== VPS45 – Vacuolar protein sorting-associated protein 45 in Homo sapiens [Q9NRW7] (entries 1 to 246 of 739) ==

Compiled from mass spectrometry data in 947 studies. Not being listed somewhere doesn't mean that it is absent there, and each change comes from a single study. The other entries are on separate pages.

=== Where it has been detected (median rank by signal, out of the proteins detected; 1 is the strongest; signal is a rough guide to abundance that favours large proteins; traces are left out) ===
* BT40 cells | rank 500 of 4600 (1 study)
* OV81.2 cells | rank 850 of 7200 (1 study)
* COR-L24 cells | rank 1000 of 8500 (1 study)
* fibroblasts (Homo sapiens with Human betaherpesvirus 5) | rank 910 of 6900 (1 study)
* PEO1 cells | rank 890 of 6300 (1 study)
* TT cells | rank 1100 of 8100 (1 study)
* CA1 region of hippocampus | rank 870 of 5300 (1 study)
* OV231 cells | rank 1000 of 7200 (1 study)
* NT2-D1 cells | rank 890 of 4800 (1 study)
* mesangial cells | rank 1100 of 6800 (1 study)
* head and neck squamous cell carcinoma tumor | rank 1300 of 9200 (1 study)
* N/TERT-1 keratinocytes | rank 1100 of 6900 (1 study)
* iPSC-derived dopaminergic neurons | rank 1300 of 8800 (1 study)
* MCF7 and T47D cells | rank 1200 of 7400 (1 study)
* HFFF-TERT fibroblasts (Homo sapiens with Human betaherpesvirus 5) | rank 1200 of 7000 (2 studies, 890 to 1600)
* perirhinal cortex | rank 1000 of 4900 (1 study)
* U-87 MG cells | rank 1300 of 7400 (3 studies, 1200 to 2100)
* HBLAK cells | rank 750 of 2400 (1 study)
* MRC-5 cells (Homo sapiens with Simian adenovirus Y25 with Severe acute respiratory syndrome coronavirus 2) | rank 1200 of 5900 (1 study)
* entorhinal cortex | rank 1100 of 4800 (1 study)
* MCF7-TR cells | rank 870 of 3100 (1 study)
* synovial membrane | rank 1300 of 7000 (1 study)
* craniopharyngioma | rank 960 of 3600 (1 study)
* premotor cortex | rank 970 of 3700 (1 study)
* occipital artery | rank 1000 of 4200 (1 study)
* hippocampal graft (Homo sapiens with Mus musculus) | rank 1400 of 7600 (1 study)
* iPSC-derived neural cells | rank 1500 of 8300 (1 study)
* proximal tubular epithelial cells | rank 1400 of 6400 (1 study)
* temporal artery | rank 1100 of 4200 (1 study)
* induced hepatocytes | rank 1400 of 5900 (1 study)
* SaOS-2 cells | rank 1500 of 7000 (1 study)
* MCF-7 cells | rank 1200 of 4600 (30 studies, middle half 1000 to 1600)
* KYSE-270 cells | rank 1700 of 8300 (1 study)
* medulloblastoma tumor | rank 1700 of 8300 (1 study)
* right atrial appendage | rank 1100 of 3900 (1 study)
* valve interstitial cells | rank 1600 of 7600 (1 study)
* prefrontal cortex | rank 1700 of 8500 (1 study)
* liver sinusoidal endothelial cells | rank 1500 of 6800 (1 study)
* BT-20 cells | rank 1400 of 6000 (2 studies, 1400 to 1500)
* brain | rank 1300 of 4900 (4 studies, 960 to 1600)
* NB1 cells | rank 1700 of 8300 (2 studies, 1600 to 1800)
* iPSC-derived neuronal cells | rank 1700 of 7600 (1 study)
* OVCAR-3 cells | rank 1800 of 8700 (2 studies, 520 to 3000)
* pleura | rank 1400 of 5500 (1 study)
* SK-MEL-28 cells | rank 2000 of 11000 (1 study)
* cortical organoids | rank 1300 of 4900 (4 studies, 1000 to 1800)
* HMC3 cells | rank 1700 of 8100 (2 studies, 1600 to 1800)
* kidney tubular epithelial cells | rank 1800 of 9200 (1 study)
* induced neurons | rank 1700 of 7600 (3 studies, 1400 to 2400)
* germinal vesicle oocytes | rank 1500 of 6000 (1 study)
* skin organoid epidermis | rank 1600 of 7100 (1 study)
* placenta barrier model | rank 1600 of 7000 (1 study)
* BT-549 cells | rank 1600 of 7000 (3 studies, 1500 to 1700)
* NCI-H1568 cells | rank 1700 of 7200 (1 study)
* hepatic stellate cells | rank 1600 of 6400 (1 study)
* pancreatic neuroendocrine neoplasm | rank 1700 of 7000 (1 study)
* hESC-derived organoids | rank 1700 of 7200 (1 study)
* 2-cell embryo | rank 1500 of 6100 (1 study)
* D283 Med cells | rank 2000 of 9600 (1 study)
* iPSC-derived astrocytes (Homo sapiens with JC polyomavirus) | rank 1800 of 7600 (1 study)
* H4 cells | rank 1400 of 5100 (1 study)
* organotypic epidermis | rank 1700 of 6700 (1 study)
* Flp-In T-REx 293 cells | rank 1900 of 8300 (1 study)
* astrocytes (Homo sapiens with Human immunodeficiency virus 1 with Severe acute respiratory syndrome coronavirus 2) | rank 1500 of 5600 (1 study)
* cerebral cortex | rank 1500 of 5500 (5 studies, 1300 to 2000)
* pericytes | rank 1700 of 6500 (1 study)
* cultured adipocytes | rank 1600 of 6000 (1 study)
* SU.86.86 cells | rank 1900 of 7900 (1 study)
* astrocytes (Homo sapiens with Severe acute respiratory syndrome coronavirus 2) | rank 1600 of 5600 (1 study)
* iPSC-derived endothelial cells | rank 1700 of 6700 (1 study)
* fibroblasts (Homo sapiens with Murine respirovirus) | rank 1800 of 7300 (1 study)
* WaGa cells (Homo sapiens with Merkel cell polyomavirus) | rank 1400 of 4200 (1 study)
* Ewing sarcoma xenograft tumors (Homo sapiens with Mus musculus) | rank 1600 of 5600 (1 study)
* glioma stem cells | rank 1800 of 7000 (3 studies, 1500 to 2900)
* Huh7 cells (Homo sapiens with SARS coronavirus) | rank 1700 of 6500 (1 study)
* glioblastoma cells | rank 1700 of 6400 (5 studies, 1300 to 1900)
* MNT-1 cells | rank 1600 of 5800 (2 studies, 1600 to 1700)
* medulloblastoma | rank 1900 of 7700 (2 studies, 1600 to 2200)
* cancer-associated fibroblasts | rank 1800 of 6700 (2 studies, 1400 to 2200)
* SW1710 cells | rank 1100 of 2500 (1 study)
* iPSC-derived midbrain dopaminergic neurons | rank 1800 of 6800 (2 studies, 1300 to 2300)
* HFFF2 cells (Homo sapiens with Human betaherpesvirus 5) | rank 1800 of 6800 (1 study)
* THP-1 macrophages (Homo sapiens with Vaccinia virus) | rank 1900 of 7200 (1 study)
* OECM-1 cells | rank 1800 of 6700 (1 study)
* dentate gyrus | rank 1600 of 4900 (1 study)
* PSN1 cells | rank 2100 of 8900 (1 study)
* exocrine pancreas parenchyma | rank 1700 of 5900 (1 study)
* iPSC-derived astrocytes | rank 1900 of 6800 (4 studies, 680 to 2700)
* frontal cortex | rank 1400 of 3900 (4 studies, 1200 to 1600)
* bone marrow stromal stem cells | rank 1400 of 3700 (1 study)
* Ishikawa cells | rank 1900 of 6800 (1 study)
* urothelial cells (Homo sapiens with BK polyomavirus) | rank 2000 of 7500 (1 study)
* pheochromocytoma cells | rank 1400 of 3600 (1 study)
* SNU-387 cells | rank 1800 of 6300 (2 studies, 980 to 2600)
* A375R cells | rank 1700 of 5600 (1 study)
* iPSC-derived cortical neurons | rank 1700 of 5500 (2 studies, 1100 to 2300)
* temporal cortex | rank 1600 of 4800 (2 studies)
* T47D cells | rank 1500 of 4300 (8 studies, middle half 1400 to 1700)
* cerebral organoids | rank 1800 of 5700 (8 studies, middle half 1600 to 2200)
* MKL-1 cells (Homo sapiens with Merkel cell polyomavirus) | rank 1400 of 3900 (1 study)
* cerebellum | rank 1400 of 3700 (5 studies, 1300 to 1900)
* BxPC-3 cells | rank 1300 of 3400 (2 studies)
* cancer cell lines | rank 1900 of 6900 (2 studies, 1500 to 2400)
* ovarian clear cell carcinoma cells | rank 1800 of 6100 (1 study)
* hTERT RPE-1 cells | rank 2000 of 7100 (3 studies, 1600 to 2400)
* HEK293 Flp-In cells | rank 2200 of 8400 (1 study)
* lentoid bodies | rank 2200 of 8700 (1 study)
* SW1990 cells | rank 2000 of 7000 (1 study)
* HCCLM3 cells | rank 1800 of 5800 (1 study)
* QBI-293 cells | rank 2000 of 7000 (1 study)
* pancreatic stroma | rank 1100 of 2000 (1 study)
* pancreatic cancer cells | rank 1900 of 6300 (3 studies, 800 to 2200)
* white matter | rank 2000 of 6900 (1 study)
* pericytes (Homo sapiens with Human immunodeficiency virus 1 with Severe acute respiratory syndrome coronavirus 2) | rank 2000 of 6500 (1 study)
* Huh7 cells (Homo sapiens with MERS coronavirus) | rank 2000 of 6900 (1 study)
* melanoma | rank 2100 of 7300 (3 studies, 1900 to 2400)
* T-REx-293 cells | rank 2000 of 7100 (2 studies, 2000 to 2100)
* MEL202 R625G-DEG cells | rank 2200 of 7900 (1 study)
* urothelial cells | rank 2100 of 7500 (1 study)
* A549-hACE2 cells | rank 2000 of 6700 (1 study)
* occipital cortex | rank 1500 of 3800 (1 study)
* PeTa cells | rank 1500 of 3700 (1 study)
* NIH:OVCAR-3 cells | rank 1700 of 4900 (1 study)
* fibroblasts (Homo sapiens with human cytomegalovirus) | rank 2000 of 6600 (1 study)
* pericytes (Homo sapiens with Severe acute respiratory syndrome coronavirus 2) | rank 2000 of 6500 (1 study)
* granulosa cells | rank 1700 of 4600 (3 studies, 1200 to 2000)
* GAMG cells | rank 2100 of 7000 (2 studies, 1700 to 2500)
* lung tumor | rank 2000 of 6600 (3 studies, 1900 to 2300)
* iPSC-derived macrophages | rank 1800 of 5300 (3 studies, 890 to 2600)
* lung adenocarcinoma cells | rank 2100 of 7100 (2 studies)
* urothelial tumoroids | rank 1500 of 3800 (1 study)
* A549-hACE2 cells (Homo sapiens with Severe acute respiratory syndrome coronavirus 2) | rank 2000 of 6700 (1 study)
* HFF-1 cells (Homo sapiens with Human betaherpesvirus 5) | rank 1800 of 5100 (1 study)
* colorectal tumor | rank 2200 of 8000 (2 studies, 1600 to 2900)
* neurons | rank 1900 of 5800 (1 study)
* bladder cancer cell lines | rank 1800 of 4900 (1 study)
* hippocampus | rank 1600 of 4200 (3 studies, 830 to 2200)
* cultured cancer cells | rank 2300 of 8300 (1 study)
* HFFF-TERT fibroblasts | rank 2100 of 6900 (2 studies, 2000 to 2200)
* QH cells | rank 1500 of 3500 (1 study)
* Flp-In 293 cells | rank 2200 of 7700 (1 study)
* pelvis bone marrow | rank 1900 of 5500 (1 study)
* SNU-423 cells | rank 2100 of 6600 (1 study)
* differentiated neural progenitor cells | rank 2000 of 5900 (1 study)
* VCaP cells | rank 2000 of 6300 (2 studies, 1900 to 2100)
* astrocytes | rank 1800 of 4800 (2 studies, 1300 to 2300)
* embryoid bodies | rank 2200 of 7200 (1 study)
* T24 cells | rank 1700 of 4400 (4 studies, 1300 to 3200)
* skeletal muscle myotubes | rank 1500 of 3300 (1 study)
* KURAMOCHI cells | rank 1800 of 5100 (1 study)
* colorectal cancer organoids | rank 2000 of 6300 (2 studies, 1500 to 2600)
* HFFF2 cells | rank 2100 of 6700 (1 study)
* HFFF-TERT fibroblasts (Homo sapiens with Vaccinia virus) | rank 2100 of 6900 (2 studies, 2100 to 2200)
* BLM cells | rank 2300 of 7700 (1 study)
* GSC456 glioblastoma stem cells | rank 2200 of 7000 (1 study)
* A431 cells | rank 2300 of 7900 (3 studies, 2100 to 2700)
* pluripotent stem cell-derived neurons | rank 1600 of 4100 (1 study)
* cortical plate | rank 1300 of 2600 (1 study)
* HFFF-TERT fibroblasts (Homo sapiens with human cytomegalovirus) | rank 2000 of 5800 (1 study)
* LM2 cells | rank 2200 of 7400 (1 study)
* HCC1937 cells | rank 1700 of 4100 (1 study)
* MDA-MB-415 cells | rank 1600 of 4000 (1 study)
* placental villi (Homo sapiens with Zika virus) | rank 1500 of 3200 (1 study)
* double-positive cells | rank 2000 of 5800 (1 study)
* SK-BR-3 cells | rank 1900 of 5600 (1 study)
* SK-MEL-147 cells | rank 2300 of 8000 (1 study)
* midbrain organoids | rank 1700 of 4400 (2 studies, 1600 to 1800)
* RT-112 cells | rank 1300 of 2600 (1 study)
* MRC-5 cells | rank 1800 of 4700 (2 studies, 1100 to 2400)
* left ventricle | rank 2100 of 6200 (3 studies, 2100 to 3200)
* Hs 578T cells | rank 2000 of 5600 (2 studies, 1200 to 2700)
* parietal cortex | rank 1600 of 3700 (1 study)
* Hep3B2.1-7 cells | rank 2100 of 6600 (1 study)
* blood platelets | rank 1500 of 3200 (3 studies, 1200 to 1500)
* NCI-H660 cells | rank 2600 of 9500 (1 study)
* substantia nigra | rank 1900 of 5000 (2 studies, 1500 to 2200)
* brainstem | rank 1700 of 4000 (1 study)
* NCI-H1975 cells | rank 2400 of 7900 (1 study)
* NALM-6 cells | rank 2400 of 8100 (1 study)
* renal proximal tubular epithelial cells | rank 2300 of 7500 (1 study)
* A375 cells | rank 2100 of 6000 (12 studies, middle half 1800 to 2500)
* 92-1 cells | rank 1400 of 2900 (1 study)
* placental villi | rank 1500 of 3200 (1 study)
* foreskin fibroblasts | rank 1900 of 4900 (2 studies, 1600 to 2200)
* Ewing sarcoma cells | rank 2300 of 7300 (1 study)
* iPSC-derived neurons | rank 2200 of 6800 (6 studies, 1400 to 2900)
* MDA-MB-231-LM2 cells | rank 2000 of 5600 (1 study)
* SH-SY5Y cells | rank 2300 of 7500 (12 studies, middle half 1900 to 2500)
* Calu-3 cells | rank 2300 of 7400 (2 studies, 2200 to 2400)
* luminal progenitor cells | rank 2100 of 5800 (1 study)
* patient-derived tumoroids | rank 2200 of 6600 (1 study)
* low-grade serous ovarian cancer cells | rank 1600 of 3400 (1 study)
* renal proximal tubular epithelial cells (Homo sapiens with BK polyomavirus) | rank 2300 of 7500 (1 study)
* fibroblasts | rank 2300 of 7000 (4 studies, 1100 to 3000)
* embryonic stem cells | rank 2300 of 7200 (5 studies, 1800 to 3000)
* subcutaneous adipose tissue | rank 1900 of 4800 (2 studies, 1200 to 2600)
* H1299 cells | rank 2300 of 7300 (3 studies, 1800 to 2900)
* VM-Cub-1 cells | rank 1300 of 2400 (1 study)
* middle temporal gyrus | rank 1600 of 3200 (1 study)
* pancreatic β-like cell spheroids | rank 1300 of 2400 (1 study)
* Ramos cells | rank 2200 of 6600 (3 studies, 1400 to 2900)
* neural progenitor cells | rank 2300 of 7300 (3 studies, 2100 to 3300)
* BT-474 cells | rank 2100 of 5800 (4 studies, 1600 to 3100)
* bone marrow plasma cells | rank 1900 of 4900 (2 studies, 1400 to 2500)
* Expi293F cells | rank 1600 of 3400 (1 study)
* temporal lobe | rank 1700 of 3800 (1 study)
* UM-UC-3 cells | rank 1800 of 4100 (2 studies, 1300 to 2300)
* iPSC-derived retinal pigment epithelium | rank 2400 of 7600 (1 study)
* olfactory bulb | rank 1500 of 3000 (2 studies, 1400 to 1600)
* Calu-3 cells (Homo sapiens with Severe acute respiratory syndrome coronavirus 2) | rank 2400 of 7400 (4 studies, 2300 to 2500)
* iris | rank 1500 of 2800 (1 study)
* OKF6/TERT1 cells | rank 1800 of 4100 (1 study)
* AC16 cells | rank 2200 of 6500 (2 studies, 1700 to 2800)
* pancreatic tumor | rank 2500 of 8200 (2 studies, 2500 to 2600)
* HT-29 cells | rank 2500 of 8300 (4 studies, 1100 to 3300)
* dermal fibroblasts | rank 2100 of 5700 (8 studies, middle half 1900 to 2400)
* vertebra bone marrow | rank 2100 of 5400 (1 study)
* breast tumor | rank 1900 of 4600 (3 studies, 1900 to 2200)
* ARPE-19 cells | rank 2300 of 6600 (2 studies, 1700 to 2800)
* urothelial tumor cells | rank 1700 of 3700 (1 study)
* prostate cancer organoids | rank 2400 of 7100 (1 study)
* lung microvascular endothelial cells | rank 1900 of 4600 (1 study)
* microglia | rank 2400 of 7200 (1 study)
* SCC-25 cells | rank 1600 of 3300 (1 study)
* esophagus | rank 2100 of 5800 (3 studies, 1200 to 2600)
* patient-derived glioblastoma cells | rank 1800 of 4100 (1 study)
* NCH82 cells | rank 1400 of 2600 (1 study)
* CD4+ T cells | rank 2500 of 7700 (2 studies, 2100 to 2800)
* 22Rv1 cells | rank 2100 of 5600 (6 studies, 1300 to 3000)
* heart left ventricle | rank 2300 of 6800 (2 studies, 2200 to 2400)
* iPSC-derived cardioids | rank 1900 of 4600 (1 study)
* pancreatic stellate cells | rank 1800 of 4200 (1 study)
* sensorimotor cortex | rank 1600 of 3200 (1 study)
* A549 cells (Homo sapiens with Human adenovirus C serotype 5) | rank 2100 of 5600 (1 study)
* U2OS cells | rank 2100 of 5200 (18 studies, middle half 1600 to 2600)
* adrenal gland | rank 2300 of 6300 (3 studies, 1900 to 2300)
* myoblasts | rank 1700 of 3400 (1 study)
* diffuse intrinsic pontine glioma cells | rank 1600 of 3300 (1 study)
* MIA PaCa-2 cells | rank 2200 of 6100 (8 studies, middle half 1900 to 2600)
* synovial fibroblasts | rank 2200 of 6000 (1 study)
* brain organoids (Homo sapiens with Oropouche virus) | rank 2100 of 5200 (1 study)
* brain microvascular endothelial cells | rank 2000 of 4900 (5 studies, 1700 to 2700)
* SU-DIPGXIII cells | rank 1500 of 2600 (1 study)
* Capan-2 cells | rank 2000 of 4900 (1 study)
* peripheral blood mononuclear cells | rank 2200 of 6100 (4 studies, 2100 to 2500)
* 1BR3-hTERT cells | rank 2500 of 7400 (1 study)